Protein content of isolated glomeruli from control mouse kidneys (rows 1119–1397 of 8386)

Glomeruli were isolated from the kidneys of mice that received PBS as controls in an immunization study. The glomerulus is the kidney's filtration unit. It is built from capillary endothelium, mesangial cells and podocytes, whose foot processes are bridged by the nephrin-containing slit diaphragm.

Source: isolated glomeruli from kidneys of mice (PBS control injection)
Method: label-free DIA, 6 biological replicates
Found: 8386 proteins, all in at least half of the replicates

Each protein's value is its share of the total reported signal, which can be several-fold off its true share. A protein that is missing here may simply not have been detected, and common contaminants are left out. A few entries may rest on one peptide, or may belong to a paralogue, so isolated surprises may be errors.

Matrin-3 (Matr3) | 120 ppm
Aldehyde dehydrogenase family 3 member A2 (Aldh3a2) | 120 ppm
Legumain (Lgmn) | 120 ppm
Serine protease HTRA2, mitochondrial (Htra2) | 120 ppm
Cytoplasmic dynein 1 light intermediate chain 1 (Dync1li1) | 120 ppm
A-kinase anchor protein 12 (Akap12) | 120 ppm
Beta-2-glycoprotein 1 (Apoh) | 120 ppm
HCLS1-associated protein X-1 (Hax1) | 120 ppm
Osteoclast-stimulating factor 1 (Ostf1) | 120 ppm
DNA topoisomerase 1 (Top1) | 120 ppm
Coiled-coil-helix-coiled-coil-helix domain-containing protein 2 (Chchd2) | 120 ppm
KN motif and ankyrin repeat domain-containing protein 4 (Kank4) | 120 ppm
Catechol O-methyltransferase (Comt) | 120 ppm
Lysozyme C-1 (Lyz1) | 110 ppm
Mitogen-activated protein kinase kinase kinase 5 (Map3k5) | 110 ppm
Large ribosomal subunit protein eL32 (Rpl32) | 110 ppm
Fibrinogen beta chain (Fgb) | 110 ppm
Translational activator of cytochrome c oxidase 1 (Taco1) | 110 ppm
ER membrane protein complex subunit 8 (Emc8) | 110 ppm
RNA-binding protein 25 (Rbm25) | 110 ppm
Sorting nexin-2 (Snx2) | 110 ppm
Serine--tRNA ligase, cytoplasmic (Sars1) | 110 ppm
Proteasome subunit alpha type-7 (Psma7) | 110 ppm
N-acetyltransferase 8F1 (Nat8f1) | 110 ppm
Neurabin-2 (Ppp1r9b) | 110 ppm
Pleckstrin homology domain-containing family A member 7 (Plekha7) | 110 ppm
ATP synthase F(0) complex subunit j, mitochondrial (Atp5mj) | 110 ppm
Proteasome subunit alpha type-4 (Psma4) | 110 ppm
DnaJ homolog subfamily C member 3 (Dnajc3) | 110 ppm
Growth arrest-specific protein 2 (Gas2) | 110 ppm
Thymosin beta-4 (Tmsb4x) | 110 ppm
Serine protease HTRA1 (Htra1) | 110 ppm
E3 ubiquitin-protein ligase HERC2 (Herc2) | 110 ppm
Cordon-bleu protein-like 1 (Cobll1) | 110 ppm
Nuclear envelope pore membrane protein POM 121 (Pom121) | 110 ppm
Ubiquitin-ribosomal protein eS31 fusion protein (Rps27a) | 110 ppm
Nucleolar RNA helicase 2 (Ddx21) | 110 ppm
Acyl-coenzyme A synthetase ACSM5, mitochondrial (Acsm5) | 110 ppm
Eukaryotic translation initiation factor 3 subunit C (Eif3c) | 110 ppm
Branched-chain-amino-acid aminotransferase, mitochondrial (Bcat2) | 110 ppm
Solute carrier family 22 member 1 (Slc22a1) | 110 ppm
Estradiol 17-beta-dehydrogenase 11 (Hsd17b11) | 110 ppm
Vitronectin (Vtn) | 110 ppm
Translationally-controlled tumor protein (Tpt1) | 110 ppm
Annexin A3 (Anxa3) | 110 ppm
Extended synaptotagmin-2 (Esyt2) | 110 ppm
Y-box-binding protein 1 (Ybx1) | 110 ppm
Thioredoxin, mitochondrial (Txn2) | 110 ppm
Cleavage stimulation factor subunit 2 (Cstf2) | 110 ppm
Polyadenylate-binding protein 2 (Pabpn1) | 110 ppm
Proteasome subunit alpha type-8 (Psma8) | 110 ppm
Retinol dehydrogenase 1 (All trans) (Rdh1) | 110 ppm
Histone-lysine N-methyltransferase SETD1A (Setd1a) | 110 ppm
Acetyl-Coenzyme A acetyltransferase 3 (Acat3) | 110 ppm
ATP-dependent clpX-like chaperone, mitochondrial (Clpx) | 110 ppm
MISP family member 3 (Misp3) | 110 ppm
RNA-binding protein 3 (Rbm3) | 110 ppm
Cell division cycle 5-like protein (Cdc5l) | 110 ppm
ER membrane protein complex subunit 2 (Emc2) | 110 ppm
Transmembrane emp24 domain-containing protein 10 (Tmed10) | 110 ppm
N-myc-interactor (Nmi) | 110 ppm
Large ribosomal subunit protein eL43 (Rpl37a) | 110 ppm
Phenazine biosynthesis-like domain-containing protein 1 (Pbld1) | 110 ppm
Sorting nexin-1 (Snx1) | 110 ppm
Creatine kinase U-type, mitochondrial (Ckmt1) | 110 ppm
Rho guanine nucleotide exchange factor 7 (Arhgef7) | 110 ppm
14-3-3 protein eta (Ywhah) | 110 ppm
Hydroxyacylglutathione hydrolase, mitochondrial (Hagh) | 110 ppm
Thioredoxin domain-containing protein 5 (Txndc5) | 110 ppm
LRP chaperone MESD (Mesd) | 110 ppm
Cytoplasmic FMR1-interacting protein 2 (Cyfip2) | 110 ppm
Platelet endothelial cell adhesion molecule (Pecam1) | 110 ppm
Caveolae-associated protein 3 (Cavin3) | 110 ppm
Solute carrier family 12 member 2 (Slc12a2) | 110 ppm
D-beta-hydroxybutyrate dehydrogenase, mitochondrial (Bdh1) | 110 ppm
Calmodulin-like protein 4 (Calml4) | 110 ppm
Aquaporin-1 (Aqp1) | 110 ppm
Zyxin (Zyx) | 110 ppm
Centrosome-associated protein CEP250 (Cep250) | 110 ppm
Prolow-density lipoprotein receptor-related protein 1 (Lrp1) | 110 ppm
S-adenosylmethionine synthase isoform type-2 (Mat2a) | 110 ppm
Intercellular adhesion molecule 1 (Icam1) | 110 ppm
Phosphatidylinositol-binding clathrin assembly protein (Picalm) | 110 ppm
Hydroxyacid-oxoacid transhydrogenase, mitochondrial (Adhfe1) | 110 ppm
Small ribosomal subunit protein uS9m (Mrps9) | 110 ppm
Protein kinase domain-containing protein (Smok3c) | 110 ppm
Peptidyl-prolyl cis-trans isomerase FKBP4 (Fkbp4) | 110 ppm
Unconventional myosin-XVIIIa (Myo18a) | 110 ppm
Twinfilin-1 (Twf1) | 110 ppm
Serine protease inhibitor A3K (Serpina3k) | 100 ppm
Signal recognition particle subunit SRP68 (Srp68) | 100 ppm
Band 4.1-like protein 5 (Epb41l5) | 100 ppm
Phenylalanine--tRNA ligase beta subunit (Farsb) | 100 ppm
Bifunctional glutamate/proline--tRNA ligase (Eprs1) | 100 ppm
Sorting nexin-9 (Snx9) | 100 ppm
Retinal dehydrogenase 2 (Aldh1a2) | 100 ppm
Cilia- and flagella-associated protein 65 (Cfap65) | 100 ppm
Zinc finger protein 185 (Znf185) | 100 ppm
Fatty acid-binding protein, adipocyte (Fabp4) | 100 ppm
Elongation factor 1-gamma (Eef1g) | 100 ppm
Aspartyl aminopeptidase (Dnpep) | 100 ppm
Calumenin (Calu) | 100 ppm
Inositol 1,4,5-trisphosphate-gated calcium channel ITPR3 (Itpr3) | 100 ppm
Papilin (Papln) | 100 ppm
Lipoma-preferred partner homolog (Lpp) | 100 ppm
Aminoacyl tRNA synthase complex-interacting multifunctional protein 1 (Aimp1) | 100 ppm
Afadin (Afdn) | 100 ppm
Myocardial zonula adherens protein (Myzap) | 100 ppm
Ras-related protein Rab-10 (Rab10) | 100 ppm
Structural maintenance of chromosomes protein 3 (Smc3) | 100 ppm
Small nuclear ribonucleoprotein E (Snrpe) | 100 ppm
Galectin-9 (Lgals9) | 100 ppm
Glucose-6-phosphate isomerase (Gpi) | 100 ppm
cAMP-dependent protein kinase type II-alpha regulatory subunit (Prkar2a) | 100 ppm
Rab11 family-interacting protein 5 (Rab11fip5) | 100 ppm
Serum amyloid A-2 protein (Saa2) | 100 ppm
V-type proton ATPase subunit F (Atp6v1f) | 100 ppm
Small ribosomal subunit protein mS22 (Mrps22) | 100 ppm
Syntaxin-4 (Stx4) | 100 ppm
Eukaryotic translation initiation factor 5A-1 (Eif5a) | 100 ppm
NHP2-like protein 1 (Snu13) | 100 ppm
Flotillin-2 (Flot2) | 100 ppm
Integrin beta-5 (Itgb5) | 100 ppm
Guanine nucleotide-binding protein G(i) subunit alpha-3 (Gnai3) | 100 ppm
Cell cycle and apoptosis regulator protein 2 (Ccar2) | 100 ppm
Syndecan-4 (Sdc4) | 100 ppm
Early endosome antigen 1 (Eea1) | 100 ppm
Host cell factor 1 (Hcfc1) | 100 ppm
Solute carrier family 12 member 7 (Slc12a7) | 100 ppm
Proteasome subunit alpha type-2 (Psma2) | 100 ppm
Transaldolase (Taldo1) | 100 ppm
Protein Red (Ik) | 100 ppm
Nucleolar protein 58 (Nop58) | 99 ppm
UDP-glucuronosyltransferase 3A2 (Ugt3a2) | 99 ppm
Protein Hook homolog 2 (Hook2) | 99 ppm
Retinol dehydrogenase 14 (Rdh14) | 98 ppm
Extracellular superoxide dismutase [Cu-Zn] (Sod3) | 98 ppm
Ras-related protein Rab-6A (Rab6a) | 98 ppm
Fibulin-1 (Fbln1) | 98 ppm
D-2-hydroxyglutarate dehydrogenase, mitochondrial (D2hgdh) | 98 ppm
N-acetylneuraminate lyase (Npl) | 98 ppm
Malonyl-CoA decarboxylase, mitochondrial (Mlycd) | 98 ppm
Ras-related protein Ral-A (Rala) | 98 ppm
NPC intracellular cholesterol transporter 2 (Npc2) | 98 ppm
Junctional adhesion molecule C (Jam3) | 97 ppm
Cytochrome b5 type B (Cyb5b) | 97 ppm
U1 small nuclear ribonucleoprotein 70 kDa (Snrnp70) | 97 ppm
ARF GTPase-activating protein GIT2 (Git2) | 97 ppm
Ras-related protein Ral-B (Ralb) | 97 ppm
Protein transport protein Sec31A (Sec31a) | 97 ppm
Nucleolar protein 56 (Nop56) | 97 ppm
Serine/threonine-protein phosphatase PP1-alpha catalytic subunit (Ppp1ca) | 97 ppm
GTPase HRas (Hras) | 97 ppm
Pre-mRNA-processing factor 39 (Prpf39) | 97 ppm
Mitochondrial import inner membrane translocase subunit TIM44 (Timm44) | 97 ppm
Medium-chain acyl-CoA ligase ACSF2, mitochondrial (Acsf2) | 96 ppm
Phostensin (Ppp1r18) | 96 ppm
Annexin A6 (Anxa6) | 96 ppm
Cathepsin B (Ctsb) | 96 ppm
Selenide, water dikinase 2 (Sephs2) | 96 ppm
Reactive oxygen species modulator 1 (Romo1) | 96 ppm
Protein FAM136A (Fam136a) | 96 ppm
Metastasis-associated protein MTA2 (Mta2) | 96 ppm
Annexin A11 (Anxa11) | 96 ppm
Methionine-R-sulfoxide reductase B2, mitochondrial (Msrb2) | 95 ppm
Ras-related protein Rab-5A (Rab5a) | 95 ppm
CD81 antigen (Cd81) | 95 ppm
Xaa-Pro dipeptidase (Pepd) | 95 ppm
Regulator of nonsense transcripts 1 (Upf1) | 95 ppm
Scinderin (Scin) | 95 ppm
IST1 homolog (Ist1) | 95 ppm
Dynamin-2 (Dnm2) | 94 ppm
Costars family protein ABRACL (Abracl) | 94 ppm
ADP-ribose glycohydrolase MACROD1 (Macrod1) | 94 ppm
2-aminomuconic semialdehyde dehydrogenase (Aldh8a1) | 94 ppm
Huntingtin-interacting protein 1-related protein (Hip1r) | 94 ppm
U6 snRNA-associated Sm-like protein LSm8 (Lsm8) | 94 ppm
LIM and SH3 domain protein 1 (Lasp1) | 94 ppm
Barttin (Bsnd) | 94 ppm
Fumarylacetoacetase (Fah) | 94 ppm
Pre-mRNA-processing factor 6 (Prpf6) | 94 ppm
SWI/SNF complex subunit SMARCC2 (Smarcc2) | 94 ppm
Phosphoenolpyruvate carboxykinase [GTP], mitochondrial (Pck2) | 93 ppm
Polymerase delta-interacting protein 2 (Poldip2) | 93 ppm
Lysophosphatidic acid phosphatase type 6 (Acp6) | 93 ppm
H-2 class I histocompatibility antigen, K-B alpha chain (H2-K1) | 93 ppm
DNA-directed RNA polymerase II subunit RPB3 (Polr2c) | 93 ppm
Selenoprotein F (Selenof) | 93 ppm
Prospero homeobox protein 1 (Prox1) | 93 ppm
Sorting nexin-3 (Snx3) | 93 ppm
Platelet glycoprotein 4 (Cd36) | 93 ppm
Small ribosomal subunit protein uS19 (Rps15) | 93 ppm
Thiol S-methyltransferase TMT1B (Tmt1b) | 93 ppm
cAMP-dependent protein kinase type I-alpha regulatory subunit (Prkar1a) | 92 ppm
Protein eva-1 homolog A (Eva1a) | 92 ppm
NAD kinase 2, mitochondrial (Nadk2) | 92 ppm
DCC-interacting protein 13-beta (Appl2) | 92 ppm
Nascent polypeptide-associated complex subunit alpha, muscle-specific form (Naca) | 92 ppm
Sulfotransferase 1 family member D1 (Sult1d1) | 92 ppm
Interleukin enhancer-binding factor 3 (Ilf3) | 92 ppm
Nicastrin (Ncstn) | 91 ppm
Eukaryotic translation initiation factor 4 gamma 1 (Eif4g1) | 91 ppm
U6 snRNA-associated Sm-like protein LSm7 (Lsm7) | 91 ppm
Pyridoxal kinase (Pdxk) | 91 ppm
Ubiquinone biosynthesis monooxygenase COQ6, mitochondrial (Coq6) | 91 ppm
Dual specificity protein phosphatase 3 (Dusp3) | 91 ppm
Ubiquitin-conjugating enzyme E2 variant 1 (Ube2v1) | 91 ppm
Phosphatidate cytidylyltransferase, mitochondrial (Tamm41) | 91 ppm
Carnitine O-acetyltransferase (Crat) | 91 ppm
Epsin-2 (Epn2) | 91 ppm
Putative RNA-binding protein Luc7-like 2 (Luc7l2) | 91 ppm
Syntaxin-binding protein 1 (Stxbp1) | 91 ppm
Large ribosomal subunit protein mL62 (Mrpl58) | 91 ppm
Eukaryotic translation initiation factor 4B (Eif4b) | 91 ppm
Golgi apparatus protein 1 (Glg1) | 90 ppm
Guanine nucleotide-binding protein subunit alpha-11 (Gna11) | 90 ppm
Flavin reductase (NADPH) (Blvrb) | 90 ppm
Neuropilin-1 (Nrp1) | 90 ppm
Alcohol dehydrogenase class-3 (Adh5) | 90 ppm
Small ribosomal subunit protein eS24 (Rps24) | 90 ppm
Mitochondrial import inner membrane translocase subunit TIM16 (Pam16) | 90 ppm
Splicing factor 3B subunit 1 (Sf3b1) | 90 ppm
Cell adhesion molecule 4 (Cadm4) | 90 ppm
Enoyl-CoA delta isomerase 2 (Eci2) | 89 ppm
Mitochondrial import receptor subunit TOM5 homolog (Tomm5) | 89 ppm
Alpha-soluble NSF attachment protein (Napa) | 89 ppm
V-type proton ATPase 116 kDa subunit a 1 (Atp6v0a1) | 89 ppm
Methionine--tRNA ligase, cytoplasmic (Mars1) | 89 ppm
Caskin-2 (Caskin2) | 89 ppm
Ubiquinol-cytochrome c reductase complex assembly factor 6 (Uqcc6) | 89 ppm
Stomatin-like protein 2, mitochondrial (Stoml2) | 89 ppm
Large neutral amino acids transporter small subunit 4 (Slc43a2) | 89 ppm
Drebrin (Dbn1) | 89 ppm
Eukaryotic translation initiation factor 2 subunit 2 (Eif2s2) | 88 ppm
Cation-dependent mannose-6-phosphate receptor (M6pr) | 88 ppm
Microtubule-actin cross-linking factor 1, isoforms 1/2/3/4 (Macf1) | 88 ppm
Intersectin-2 (Itsn2) | 88 ppm
Delta-aminolevulinic acid dehydratase (Alad) | 88 ppm
Zinc finger protein 22 (Znf22) | 88 ppm
Histone deacetylase complex subunit SAP18 (Sap18) | 88 ppm
Cleavage and polyadenylation specificity factor subunit 7 (Cpsf7) | 88 ppm
Sorting nexin-12 (Snx12) | 88 ppm
U2 small nuclear ribonucleoprotein A' (Snrpa1) | 88 ppm
Proteasome subunit alpha type-5 (Psma5) | 88 ppm
Large ribosomal subunit protein mL65 (Mrps30) | 88 ppm
Cytotoxic granule associated RNA binding protein TIA1 (Tia1) | 88 ppm
Small ribosomal subunit protein uS15m (Mrps15) | 88 ppm
Voltage-dependent calcium channel subunit alpha-2/delta-1 (Cacna2d1) | 87 ppm
Large ribosomal subunit protein eL39 (Rpl39) | 87 ppm
Phosphatidylinositol 4-kinase alpha (Pi4ka) | 87 ppm
Heterogeneous nuclear ribonucleoprotein H2 (Hnrnph2) | 87 ppm
Small ribosomal subunit protein uS5m (Mrps5) | 87 ppm
V-type proton ATPase subunit C 1 (Atp6v1c1) | 87 ppm
Phospholipid transfer protein C2CD2L (C2cd2l) | 87 ppm
Lysine--tRNA ligase (Kars1) | 87 ppm
Synaptophysin-like protein 1 (Sypl1) | 87 ppm
Mitochondrial carnitine/acylcarnitine carrier protein (Slc25a20) | 86 ppm
Peroxidasin homolog (Pxdn) | 86 ppm
Centrosomal protein 192 (Cep192) | 86 ppm
Phenazine biosynthesis-like domain-containing protein 2 (Pbld2) | 86 ppm
Fibronectin type III domain-containing 3C2 (Fnd3c2) | 86 ppm
Maestro heat-like repeat-containing protein family member 1 (Mroh1) | 86 ppm
Sorting nexin-5 (Snx5) | 86 ppm
ATP-dependent (S)-NAD(P)H-hydrate dehydratase (Naxd) | 86 ppm
Copper chaperone for superoxide dismutase (Ccs) | 86 ppm
Calponin-3 (Cnn3) | 86 ppm
Beta-adducin (Add2) | 86 ppm
Thyroid hormone receptor-associated protein 3 (Thrap3) | 86 ppm
Mitochondrial fission regulator 1-like (Mtfr1l) | 86 ppm
Glutaredoxin-1 (Glrx) | 86 ppm
Palmdelphin (Palmd) | 86 ppm
Peroxisomal succinyl-coenzyme A thioesterase (Acot4) | 85 ppm
Vesicle-associated membrane protein 8 (Vamp8) | 85 ppm
H/ACA ribonucleoprotein complex subunit 1 (Gar1) | 85 ppm
Peroxisomal carnitine O-octanoyltransferase (Crot) | 85 ppm
AP-3 complex subunit beta-1 (Ap3b1) | 85 ppm
Sorting and assembly machinery component 50 homolog (Samm50) | 85 ppm
Ras-related protein Rab-8B (Rab8b) | 85 ppm
Hematopoietic progenitor cell antigen CD34 (Cd34) | 85 ppm